## EEF1B2 Elongation factor 1-beta in Sus scrofa [A0A5G2RD82]

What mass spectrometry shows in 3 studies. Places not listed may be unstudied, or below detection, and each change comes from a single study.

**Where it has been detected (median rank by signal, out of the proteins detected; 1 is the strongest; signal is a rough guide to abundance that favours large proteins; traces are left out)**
- pancreatic ductal organoids	no. 130 of 8300 (1 study)
- pancreas	no. 180 of 6900 (1 study)
- lung	no. 990 of 6100 (1 study)